# A0A8V0Z7A5 Protein FAM136A in Gallus gallus

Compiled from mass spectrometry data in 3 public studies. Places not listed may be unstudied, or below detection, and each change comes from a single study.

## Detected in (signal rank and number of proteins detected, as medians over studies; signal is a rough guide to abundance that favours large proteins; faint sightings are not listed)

liver [#1700 of 5300 (1 study)]
brain [#2500 of 6300 (1 study)]
DT40 cells [#2700 of 4100 (1 study)]